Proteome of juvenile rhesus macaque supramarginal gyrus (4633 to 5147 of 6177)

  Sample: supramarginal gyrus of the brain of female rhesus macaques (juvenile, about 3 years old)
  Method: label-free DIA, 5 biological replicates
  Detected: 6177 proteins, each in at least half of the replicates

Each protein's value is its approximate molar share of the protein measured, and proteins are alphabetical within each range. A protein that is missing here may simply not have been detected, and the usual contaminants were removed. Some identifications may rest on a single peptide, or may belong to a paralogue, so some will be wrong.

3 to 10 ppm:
A0A1D5Q0A4; A0A1D5Q0Q4; A0A1D5Q295; A0A1D5Q2H6; A0A1D5Q2V2; A0A1D5Q3I6; A0A1D5Q467; A0A1D5Q5Y3; A0A1D5Q612; A0A1D5Q6Q8; A0A1D5Q730; A0A1D5Q766; A0A1D5Q7F5; A0A1D5Q845; A0A1D5Q8S7; A0A1D5Q9D8; A0A1D5QA49; A0A1D5QAD8.
A0A1D5QAG2; A0A1D5QBJ8; A0A1D5QBM1; A0A1D5QC93; A0A1D5QCM6; A0A1D5QCZ5; A0A1D5QDZ5; A0A1D5QEJ4; A0A1D5QEQ1; A0A1D5QFK2; A0A1D5QFS3; A0A1D5QGM4; A0A1D5QHM7; A0A1D5QIF1; A0A1D5QII0; A0A1D5QKU2; A0A1D5QKZ2; A0A1D5QLD7.
A0A1D5QM15; A0A1D5QM43; A0A1D5QM68; A0A1D5QM85; A0A1D5QN08; A0A1D5QPH9; A0A1D5QPM1; A0A1D5QPW8; A0A1D5QQI5; A0A1D5QRP7; A0A1D5QS78; A0A1D5QUE9; A0A1D5QUY5; A0A1D5QWJ0; A0A1D5QWW6; A0A1D5QXS6; A0A1D5QZ95; A0A1D5QZS0.
A0A1D5R039; A0A1D5R561; A0A1D5R603; A0A1D5R793; A0A1D5R7Q3; A0A1D5R8A6; A0A1D5RA09; A0A1D5RA31; A0A1D5RE25; A0A1D5RFB4; A0A1D5RFZ9; A0A1D5RI56; A0A1D5RI85; A0A1D5RJM0; AARS2 (Alanine--tRNA ligase); AASS (Alpha-aminoadipic semialdehyde synthase, mitochondrial); ABCA5 (Cholesterol transporter ABCA5); ACBD5 (Acyl-CoA-binding domain-containing protein 5).
ACSM5 (medium-chain acyl-CoA ligase); ADAM15 (ADAM metallopeptidase domain 15); AES (Amino-terminal enhancer of split isoform b); AGO2 (Protein argonaute-2); AGTPBP1 (Cytosolic carboxypeptidase 1); AKTIP (AKT-interacting protein); ALG5 (Dolichyl-phosphate beta-glucosyltransferase); ALKBH4 (AlkB homolog 4, lysine demethylase); AMBP (Protein AMBP); AMN1 (Protein AMN1 homolog); ANKDD1A (Ankyrin repeat and death domain containing 1A); ANKH (ANKH inorganic pyrophosphate transport regulator); ANKRD13D (Ankyrin repeat domain 13D); ANKRD63 (Ankyrin repeat domain 63); ANO10 (Anoctamin); ANO8 (Anoctamin); ANTXR1 (Anthrax toxin receptor 1); ARFGAP3 (ADP-ribosylation factor GTPase-activating protein 3).
ARL5A (ADP ribosylation factor like GTPase 5A); ARL5B (ADP ribosylation factor like GTPase 5B); ARRB2 (Beta-arrestin-2); ARSA (Arylsulfatase A); ASMTL (N-acetylserotonin O-methyltransferase-like protein isoform 1); ASPH (Aspartyl/asparaginyl beta-hydroxylase); ASTN2 (Astrotactin-2); B3GLCT (Beta-1,3-glucosyltransferase); BAG3 (BAG family molecular chaperone regulator 3); BCL2L1 (Bcl-2-like protein 1); BCO1 (Beta-carotene oxygenase 1); BECN1 (Beclin-1); BGN (Biglycan); BLOC1S2 (Biosis of lysosomal organelles complex 1 subunit 2); BORCS6 (Uncharacterized protein); BRAT1 (BRCA1 associated ATM activator 1); C12H2orf88 (Small membrane A-kinase anchor protein); C1orf212 (Small integral membrane protein 12).
C4A (Putative: complement C4-A isoform 1); C9 (Complement component C9); CA14 (carbonic anhydrase); CABLES1 (Cdk5 and Abl enzyme substrate 1); CAD (Carbamoyl-phosphate synthetase 2, aspartate transcarbamylase, and dihydroorotase); CALCOCO2 (Calcium-binding and coiled-coil domain-containing protein 2); CAVIN2 (Caveolae associated protein 2); CBX3 (Chromobox 3); CCDC47 (PAT complex subunit CCDC47); CCDC51 (Coiled-coil domain containing 51); CCM2 (CCM2 scaffold protein); CDC42EP2 (Cdc42 effector protein 2); CDH20 (Cadherin-20); CDH9 (Cadherin 9); CDK5R1 (Cyclin-dependent kinase 5 activator); CDK9 (Cyclin-dependent kinase 9); CFD (Complement factor D); CFH-L (Complement factor H-like protein).
CHERP (Calcium homeostasis endoplasmic reticulum protein); CHN2 (Chimaerin); CHTOP (Chromatin target of PRMT1); CIAO3 (Cytosolic iron-sulfur assembly component 3); CLCN6 (Chloride channel protein); CLEC3B (C-type lectin domain family 3 member B); CLN6 (CLN6 transmembrane ER protein); CLPTM1L (Lipid scramblase CLPTM1L); CNOT4 (CCR4-NOT transcription complex subunit 4); CNOT9 (CCR4-NOT transcription complex subunit 9); COA5 (Cytochrome c oxidase assembly factor 5); COBL (Cordon-bleu WH2 repeat protein); COG5 (Conserved oligomeric Golgi complex subunit 5); COX11 (Cytochrome c oxidase assembly protein COX11, mitochondrial); CPD (Carboxypeptidase D); CPNE9 (Copine-9); CPTP (Ceramide-1-phosphate transfer protein); CRIP1 (Cysteine-rich protein 1).
CSMD1 (CUB and Sushi multiple domains 1); CSNK1G1 (non-specific serine/threonine protein kinase); CTSA (Carboxypeptidase); CTU2 (Cytoplasmic tRNA 2-thiolation protein 2); CUEDC2 (CUE domain containing 2); CUL4A (Cullin-4A); CYB5R2 (NADH-cytochrome b5 reductase); DCAF8 (Peroxisomal biogenesis factor 19); DDX18 (ATP-dependent RNA helicase); DEGS1 (Sphingolipid delta(4)-desaturase DES1); DENND11 (DENN domain-containing protein 11); DENND4A (DENN domain containing 4A); DGKH (Diacylglycerol kinase); DHCR24 (Delta(24)-sterol reductase); DHX29 (ATP-dependent RNA helicase DHX29); DHX36 (ATP-dependent DNA/RNA helicase DHX36); DKK3 (Dickkopf-related protein 3); DNAL4 (Dynein light chain).
DNER (Delta/notch like EGF repeat containing); DOCK7 (Dedicator of cytokinesis 7); DTD2 (D-aminoacyl-tRNA deacylase 2); DYNLT1 (Dynein light chain Tctex-type 1); EDIL3 (EGF-like repeat and discoidin I-like domain-containing protein 3); EEF1AKMT4 (EEF1AKMT4-ECE2 readthrough transcript protein); EFNB3 (Ephrin-B3); EFR3A (Protein EFR3 homolog A); EGFR (Receptor protein-tyrosine kinase); EGK_00602 (Cytosolic 5'-nucleotidase 1A); EGK_00954 (DBIRD complex subunit ZNF326); EGK_00988 (Tissue factor); EGK_01943 (Nucleoside diphosphate kinase homolog 7); EGK_03017 (CRIB domain-containing protein); EGK_03165 (Tetratricopeptide repeat protein 38); EGK_03188 (Selenoprotein O); EGK_03441 (Pleckstrin homology domain containing A5); EGK_04022 (Selenocysteine-specific elongation factor).
EGK_04150 (Periodic tryptophan protein 1 homolog); EGK_04183 (Protein phosphatase); EGK_04325 (RILP-like protein 1); EGK_04382 (Ankyrin repeat and LEM domain-containing protein 2); EGK_05544 (Threonine synthase-like 2); EGK_05677 (Anaphase-promoting complex subunit 1); EGK_05722 (DNA annealing helicase and endonuclease ZRANB3); EGK_05987 (U4/U6.U5 tri-snRNP-associated 110 kDa protein); EGK_06042 (Menin); EGK_06290 (RRM domain-containing protein); EGK_06647 (Phosphatidylinositol 3,4,5-trisphosphate 5-phosphatase 2); EGK_06721 (Teneurin-4); EGK_06846 (Glutamate receptor); EGK_06873 (Adrenal ferredoxin); EGK_07447 (Protein EHM2); EGK_08523 (Medium-chain acyl-CoA ligase ACSF2, mitochondrial); EGK_08545 (TOM1-like protein 1); EGK_10008 (Tyrosine-protein kinase receptor).
EGK_10297 (DET1- and DDB1-associated protein 1); EGK_10584 (Small ribosomal subunit protein uS12m); EGK_10683 (Hormone-sensitive lipase); EGK_11447 (LHFPL tetraspan subfamily member 4); EGK_11815 (Diacylglycerol kinase); EGK_12249 (NCBP2 antisense 2 (head to head)); EGK_13158 (Collagen alpha-1(VI) chain); EGK_13544 (Solute carrier family 12 member 9); EGK_13748 (Large ribosomal subunit protein bL32m); EGK_14033 (E3 ubiquitin-protein ligase Hakai); EGK_15039 (Dystonin); EGK_18436 (Protein sel-1 homolog 1); EGK_18877 (Zinc finger matrin-type protein 4); EGK_19051 (Junctophilin-1); EGK_20901 (E3 ubiquitin-protein ligase XIAP); EIF2B2 (Translation initiation factor eIF2B subunit beta); EIF4EBP3 (Eukaryotic translation initiation factor 4E binding protein 3); ELP2 (Elongator complex protein 2).
EML6 (EMAP like 6); ERBIN (Erbin); EWSR1 (RNA-binding protein EWS); F6PPY8 (Stimulator of chondrosis 1); F6QIT0; F6S1Y6; F6TKU8; F6U2S2; F6UVF4; F6W422; F6W8L6; F6W8Q9; F6WK94; F6ZH99; F6ZV06; F7ALB7; F7B0I7; F7B665.
F7EBS1; F7FAB1; F7FXC0; F7GWL9; F7H3K9; F7H5T4; F7HC82; F7HJI6; F7HLH3; FAM168B (Family with sequence similarity 168 member B); FASTKD2 (FAST kinase domains 2); FBXL15 (F-box/LRR-repeat protein 15); FBXO42 (F-box protein 42); FBXW11 (F-box and WD repeat domain containing 11); FEZ1 (Fasciculation and elongation protein zeta 1); FHIP1B (FHF complex subunit HOOK-interacting protein 1B); FIBP (FGF1 intracellular binding protein); FKBP5 (peptidylprolyl isomerase).
FLRT2 (Fibronectin leucine rich transmembrane protein 2); FOCAD (Focadhesin); FTO (Alpha-ketoglutarate-dependent dioxygenase FTO); G7N7Z7; GABRA3 (Gamma-aminobutyric acid type A receptor subunit alpha3); GALNS (N-acetylgalactosamine-6-sulfatase); GALT (Galactose-1-phosphate uridylyltransferase); GAN (Gigaxonin); GBF1 (Golgi-specific brefeldin A-resistance guanine nucleotide exchange factor 1); GCAT (Glycine C-acetyltransferase); GFM2 (Ribosome-releasing factor 2, mitochondrial); GGT1 (Gamma-glutamyltransferase 1); GPAA1 (Glycosylphosphatidylinositol anchor attachment 1); GPC6 (Glypican 6); GPT2 (alanine transaminase); GRIP1 (Glutamate receptor interacting protein 1); GRK6 (G protein-coupled receptor kinase); H1-1 (H1.1 linker histone, cluster member).
HBS1L (HBS1-like protein); HDGFL2 (Hepatoma-derived growth factor-related protein 2); HEATR5B (HEAT repeat-containing protein 5B); HIP1 (Huntingtin-interacting protein 1); ICA1L (Islet cell autoantigen 1 like); IFT122 (Intraflagellar transport protein 122 homolog); IGF2R (Cation-independent mannose-6-phosphate receptor); IGSF3 (Immunoglobulin superfamily member 3); IPO9 (Importin 9); IRF2BP2 (Interferon regulatory factor 2 binding protein 2); IRS1 (Insulin receptor substrate 1); IRS2 (Insulin receptor substrate 2); ITGA1 (Integrin alpha-1); JAK1 (Tyrosine-protein kinase); JPH4 (Junctophilin); KCTD21 (BTB/POZ domain-containing protein KCTD21); KCTD4 (Potassium channel tetramerization domain containing 4); KIAA1191 (Putative monooxygenase p33MONOX).
KIT (Mast/stem cell growth factor receptor); KLK6 (Kallikrein-6 isoform A preproprotein); LAMA4 (Laminin subunit alpha-4); LARP4B (La ribonucleoprotein 4B); LEMD2 (LEM domain-containing protein 2); LEPROTL1 (Leptin receptor overlapping transcript-like 1); LGI2 (Leucine-rich repeat LGI family member 2); LMCD1 (LIM and cysteine-rich domains protein 1); LOC717842 (Protein misato homolog 1); LOC719082 (FAM21/CAPZIP domain-containing protein); LOC720399 (3-keto-steroid reductase/17-beta-hydroxysteroid dehydrogenase 7); LOC722485 (Aldo-keto reductase family 1 member C8); LPIN2 (phosphatidate phosphatase); LRRC8B (Leucine rich repeat containing 8 VRAC subunit B); LRSAM1 (E3 ubiquitin-protein ligase LRSAM1); LTN1 (E3 ubiquitin-protein ligase listerin); LUC7L3 (Luc7-like protein); MAEA (E3 ubiquitin-protein transferase MAEA).
MAP3K10 (Mitogen-activated protein kinase kinase kinase); MAP3K7 (Mitogen-activated protein kinase kinase kinase 7); MAPK8IP1 (Mitogen-activated protein kinase 8 interacting protein 1); MBLAC1 (Metallo-beta-lactamase domain-containing protein 1); MCF2L (Guanine nucleotide exchange factor DBS); MCF2L2 (Putative guanine nucleotide exchange factor MCF2L2); MCTP1 (Multiple C2 and transmembrane domain-containing protein 1); METAP1 (Methionine aminopeptidase); MFAP1 (Microfibril associated protein 1); MIEF1 (Mitochondrial elongation factor 1); MINDY1 (Ubiquitin carboxyl-terminal hydrolase); MIOS (GATOR2 complex protein MIOS); MMAA (Metabolism of cobalamin associated A); MOAP1 (Modulator of apoptosis 1); MON1A (Vacuolar fusion protein MON1 homolog); MON1B (Vacuolar fusion protein MON1 homolog); MPDZ (Multiple PDZ domain protein); MRE11 (Double-strand break repair protein).
MRPL24 (Large ribosomal subunit protein uL24m); MRPS21 (28S ribosomal protein S21, mitochondrial); MRPS35 (28S ribosomal protein S35, mitochondrial isoform 1); MRPS9 (Small ribosomal subunit protein uS9m); MRTFA (Myocardin related transcription factor A); MTCP1NB (Cx9C motif-containing protein 4); MTHFR (Methylenetetrahydrofolate reductase); MTMR10 (Myotubularin-related protein 10); MTMR12 (Myotubularin-related protein 12); MTR (Methionine synthase); MYCBP2 (RCR-type E3 ubiquitin transferase); MYL11 (Myosin light chain 11); NAA16 (N-alpha-acetyltransferase 16, NatA auxiliary subunit); NAAA (N-acylethanolamine-hydrolyzing acid amidase); NAT10 (RNA cytidine acetyltransferase); NDUFS6 (NADH dehydrogenase [ubiquinone] iron-sulfur protein 6, mitochondrial); NECTIN2 (Nectin cell adhesion molecule 2); NMT2 (Glycylpeptide N-tetradecanoyltransferase).
NOP56 (Nucleolar protein 56); NPC1 (NPC intracellular cholesterol transporter 1); NRDC (Nardilysin); NT5C3B (5'-nucleotidase); NUDT12 (NAD-capped RNA hydrolase NUDT12); NUP205 (Nucleoporin 205); NUP214 (Nuclear pore complex protein Nup214); NUP58 (Nucleoporin 58); NUP85 (Nuclear pore complex protein Nup85); OAS2 (2'-5' oligoadenylate synthase); OGFRL1 (Opioid growth factor receptor like 1); OPHN1 (Oligophrenin-1); OSBPL10 (Oxysterol-binding protein); OSBPL9 (Oxysterol-binding protein); PAPLN (Papilin); PAPSS1 (Bifunctional 3'-phosphoadenosine 5'-phosphosulfate synthase 1); PARVB (Parvin beta); PBDC1 (Polysaccharide biosynthesis domain containing 1).
PCK2 (Phosphoenolpyruvate carboxykinase [GTP], mitochondrial); PCM1 (Pericentriolar material 1); PCNA (DNA sliding clamp PCNA); PELP1 (Proline, glutamate and leucine rich protein 1); PEX16 (Peroxisomal membrane protein PEX16); PGS1 (CDP-diacylglycerol--glycerol-3-phosphate 3-phosphatidyltransferase); PHACTR2 (Phosphatase and actin regulator); PHACTR3 (Phosphatase and actin regulator); PIGK (GPI-anchor transamidase); PIP5K1B (Phosphatidylinositol-4-phosphate 5-kinase type 1 beta); PISD (Phosphatidylserine decarboxylase proenzyme, mitochondrial); PNN (Pinin); PNOC (Prepronociceptin); POFUT2 (GDP-fucose protein O-fucosyltransferase 2); POGLUT1 (Protein O-glucosyltransferase 1); POLR2A (DNA-directed RNA polymerase subunit); POLR2G (DNA-directed RNA polymerase subunit); POLR2H (DNA-directed RNA polymerases I, II, and III subunit RPABC3).
PPP1R13B (Protein phosphatase 1 regulatory subunit 13B); PPP1R14A (Protein phosphatase 1 regulatory subunit 14); PPP4C (Serine/threonine-protein phosphatase); PRELP (Prolargin); PRODH (Proline dehydrogenase); PRPF3 (U4/U6 small nuclear ribonucleoprotein Prp3); PRPF38A (Pre-mRNA-splicing factor 38A); PRPF4 (U4/U6 small nuclear ribonucleoprotein Prp4); PSMB9 (Proteasome subunit beta); PSMD10 (26S proteasome non-ATPase regulatory subunit 10); PTDSS1 (Phosphatidylserine synthase); PTPN4 (Tyrosine-protein phosphatase non-receptor type); PTPRE (Receptor-type tyrosine-protein phosphatase); PTS (6-pyruvoyl tetrahydrobiopterin synthase); PUM2 (Pumilio RNA binding family member 2); PVALB (Parvalbumin); PVRL3 (Nectin-3); QTRT1 (Queuine tRNA-ribosyltransferase catalytic subunit 1).
RAB11FIP2 (Rab11 family-interacting protein 2); RAB19 (Ras-related protein Rab-19); RAB28 (RAB28, member RAS onco family); RAB37 (small monomeric GTPase); RABGAP1L (Rab GTPase-activating protein 1-like); RAF1 (RAF proto-oncogene serine/threonine-protein kinase); RBBP7 (Histone-binding protein RBBP7 isoform 2); RBM12B (RNA-binding protein 12B); RBM17 (Splicing factor 45); RCSD1 (RCSD domain containing 1); RIMS2 (Regulating synaptic membrane exocytosis 2); RNF123 (E3 ubiquitin-protein ligase RNF123); RNF181 (E3 ubiquitin-protein ligase RNF181); RNF214 (RING finger protein 214); RPA3 (Replication protein A 14 kDa subunit); RPRD1A (Regulation of nuclear pre-mRNA domain-containing protein); RRBP1 (Ribosome-binding protein 1); S100A4 (Protein S100).
SAMD14 (Sterile alpha motif domain containing 14); SARM1 (NAD(+) hydrolase SARM1); SATB1 (DNA-binding protein SATB1 isoform 1); SCFD2 (Sec1 family domain containing 2); SEMA4F (Semaphorin-4F); SERAC1 (Protein SERAC1); SERPINA3 (Alpha-1-antichymotrypsin); SH3BP5L (SH3 domain-binding protein 5); SLC13A5 (Solute carrier family 13 member 5); SLC22A17 (Solute carrier family 22 member 17); SLC23A2 (Solute carrier family 23 member 2); SLC25A40 (Mitochondrial glutathione transporter SLC25A40); SLC25A51 (Mitochondrial carrier triple repeat protein 1); SLC38A1 (Solute carrier family 38 member 1); SLC38A5 (Solute carrier family 38 member 5); SLC39A14 (Metal cation symporter ZIP14); SLC5A3 (Sodium/myo-inositol cotransporter); SMARCA5 (SWI/SNF related, matrix associated, actin dependent regulator of chromatin, subfamily a, member 5).
SMC3 (Structural maintenance of chromosomes protein); SMG5 (Nonsense-mediated mRNA decay factor); SNAP23 (Synaptosomal-associated protein); SNRK (SNF-related serine/threonine-protein kinase); SNRPB2 (Small nuclear ribonucleoprotein polypeptide B2); SNX15 (Sorting nexin-15); SPAST (Spastin); SPG21 (Maspardin); SPHK2 (sphingosine kinase); SPRED2 (Sprouty-related, EVH1 domain-containing protein 2); SQOR (Sulfide:quinone oxidoreductase, mitochondrial); SRP19 (Signal recognition particle 19 kDa protein); SRRM1 (Serine and arginine repetitive matrix 1); STAG1 (Cohesin subunit SA); STON2 (Stonin-2); STX18 (Syntaxin-18); STX8 (Syntaxin-8); STYXL1 (Serine/threonine/tyrosine interacting like 1).
SUPT4H1 (Transcription elongation factor SPT4); SYBU (Syntabulin); SYMPK (Symplekin); SYNDIG1 (Synapse differentiation-inducing gene protein 1); SYVN1 (E3 ubiquitin-protein ligase synoviolin); TAMALIN (General receptor for phosphoinositides 1-associated scaffold protein); TARS3 (threonine--tRNA ligase); TAX1BP1 (Tax1 binding protein 1); TBC1D9 (TBC1 domain family member 9); TENM3 (Teneurin-3); TGFBI (Transforming growth factor-beta-induced protein ig-h3); THSD7A (Thrombospondin type-1 domain-containing protein 7A); TLE3 (TLE family member 3, transcriptional corepressor); TMEM143 (Transmembrane protein 143); TMEM184C (Transmembrane protein 184C); TMEM223 (Transmembrane protein 223); TMEM38A (Trimeric intracellular cation channel type A); TMEM87A (Transmembrane protein 87A).
TMLHE (Trimethyllysine dioxygenase, mitochondrial); TMT1B (Methyltransferase-like protein 7B); TMTC3 (Protein O-mannosyl-transferase TMTC3); TOR1A (Torsin); TP53BP2 (Tumor protein p53 binding protein 2); TPGS1 (Tubulin polyglutamylase complex subunit 1); TPMT (Thiopurine S-methyltransferase); TRUB1 (Pseudouridylate synthase TRUB1); TSC22D2 (TSC22 domain family member 2); TUB (Tubby-like protein); TUBGCP2 (Gamma-tubulin complex component); TYRO3 (Tyrosine-protein kinase receptor TYRO3); UBE2A (E2 ubiquitin-conjugating enzyme); UBE2Q1 (E2 ubiquitin-conjugating enzyme); UBE3B (Ubiquitin-protein ligase E3B); UBR2 (E3 ubiquitin-protein ligase); UEVLD (UEV and lactate/malate dehyrogenase domains); UPF2 (UPF2 regulator of nonsense mediated mRNA decay).
USE1 (Vesicle transport protein USE1); USP13 (Ubiquitin carboxyl-terminal hydrolase); USP19 (Ubiquitin carboxyl-terminal hydrolase 19); USP24 (Ubiquitin carboxyl-terminal hydrolase 24); USP4 (Ubiquitin carboxyl-terminal hydrolase); USP43 (ubiquitinyl hydrolase 1); VARS2 (Valine--tRNA ligase, mitochondrial); VPS25 (Vacuolar protein-sorting-associated protein 25); VPS37B (VPS37B subunit of ESCRT-I); VPS4B (vesicle-fusing ATPase); VWC2 (von Willebrand factor C domain containing 2); WARS2 (Tryptophan--tRNA ligase, mitochondrial); WASHC5 (WASH complex subunit 5); WDR11 (WD repeat-containing protein 11); WDR45 (WD repeat domain phosphoinositide-interacting protein 4); WDR5 (WD repeat domain 5); WDR81 (WD repeat-containing protein 81); WSB2 (WD repeat and SOCS box-containing protein 2).
WWC1 (WW and C2 domain containing 1); WWOX (WW domain-containing oxidoreductase); XRN2 (5'-3' exoribonuclease); YIPF4 (Protein YIPF); YME1L1 (ATP-dependent zinc metalloprotease YME1L1); YOD1 (Ubiquitin thioesterase OTU); YPEL5 (Protein yippee-like); ZBTB7A (Zinc finger and BTB domain-containing protein 7A); ZC3H15 (Zinc finger CCCH domain-containing protein 15); ZC3HC1 (Zinc finger C3HC-type containing 1); ZZEF1 (Zinc finger ZZ-type and EF-hand domain containing 1).